Antithrombin-III (Serpinc1), Rattus norvegicus [Q5M7T5]

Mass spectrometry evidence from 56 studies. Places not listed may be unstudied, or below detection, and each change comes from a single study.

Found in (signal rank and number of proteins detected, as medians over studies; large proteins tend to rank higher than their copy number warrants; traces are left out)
- right atrium  rank 190 of 5700 (1 study)
- left atrium  rank 190 of 5600 (1 study)
- cerebrospinal fluid  rank 70 of 730 (2 studies, 54 to 87)
- blood plasma  rank 40 of 230 (3 studies, 38 to 58)
- bronchoalveolar lavage fluid  rank 67 of 470 (1 study)
- right ventricle  rank 290 of 5300 (1 study)
- left ventricle  rank 300 of 5400 (1 study)
- skin  rank 160 of 780 (1 study)
- neurointermediate lobe of pituitary  rank 510 of 7400 (2 studies, 400 to 630)
- intestinal fluid  rank 140 of 480 (1 study)
- urine  rank 310 of 1900 (1 study)
- heart left ventricle  rank 450 of 3300 (5 studies, 280 to 480)
- lung  rank 690 of 7600 (2 studies, 530 to 860)
- heart  rank 450 of 3200 (10 studies, middle half 410 to 520)
- submandibular gland  rank 640 of 4700 (1 study)
- kidney  rank 820 of 6200 (4 studies, 590 to 1600)
- liver microtissues  rank 310 of 880 (1 study)
- ovary  rank 530 of 2400 (1 study)
- trigeminal ganglion  rank 850 of 4800 (1 study)
- prostate  rank 810 of 3900 (1 study)
- heart primordium  rank 1200 of 7200 (1 study)
- primitive heart tube  rank 1300 of 7100 (1 study)
- liver  rank 1000 of 3700 (7 studies, 550 to 1400)
- blood  rank 630 of 1400 (1 study)
- glomerulus  rank 1400 of 6200 (1 study)
- cardiomyocytes  rank 1200 of 4200 (2 studies, 1000 to 1400)
- primary hepatocytes  rank 960 of 2200 (1 study)
- colon  rank 920 of 1800 (1 study)
- thymus  rank 1600 of 3800 (1 study)
- skeletal muscle  rank 1700 of 3400 (1 study)
- testis  rank 2000 of 4400 (2 studies, 1200 to 2700)
- spinal cord  rank 2900 of 7100 (1 study)
- kidney tubules  rank 2700 of 5900 (1 study)
- nucleus accumbens  rank 2400 of 4600 (1 study)
- frontal cortex  rank 3100 of 6700 (1 study)
- cerebellar white matter  rank 2800 of 4900 (1 study)
- brain  rank 2600 of 3900 (1 study)
- cerebellum molecular layer  rank 3000 of 5100 (1 study)

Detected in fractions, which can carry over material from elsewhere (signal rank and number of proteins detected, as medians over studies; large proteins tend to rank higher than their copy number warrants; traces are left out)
- blood plasma, depleted of abundant proteins  rank 39 of 2800 (2 studies, 35 to 43)
- primary hepatocytes, culture medium  rank 66 of 720 (1 study)
- liver, microsomes  rank 880 of 5400 (1 study)

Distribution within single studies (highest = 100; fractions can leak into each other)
- lung 100, kidney 50, skeletal muscle 38, testis 21

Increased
- MCAO with 1 day reperfusion vs sham, in right cerebral cortex of adult rats: 3× (n=4)
- MCAO with 14 days reperfusion vs sham, in right cerebral cortex of adult rats: 1.6× (n=4)
- bile acid diet (1% w/w, 10 days) vs control diet, in colonic epithelial cells isolated from male Wistar Munich rats: 1.3× (n=5)
- 4 h after 13.5 min ischemia-reperfusion vs early time point, without preconditioning, in left ventricular myocardium of adult male Sprague-Dawley rats: 1.5× (n=8)
- 24 h after oleic acid vs before treatment, in lung tissue of rats: 1.6× (n=3)
- cryoapplication spinal cord injury site vs intact (15 h), in spinal cord of adult Sprague-Dawley rats: 11× (n=2)

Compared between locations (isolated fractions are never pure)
- brain vs liver, in Rattus norvegicus: quantified only in liver (n=3)
- defect callus with scaffold vs contralateral bone, diabetic rats, 21 days, in femoral bone tissue of rats: 1.3× higher (n=4)
- tubules vs glomeruli, after ex vivo perifusion, in Rattus norvegicus: 3.7× lower (n=3)
- lung vs kidney, in Rattus norvegicus: 1.9× higher (n=4)
- testis vs kidney, in Rattus norvegicus: 2.3× lower (n=4)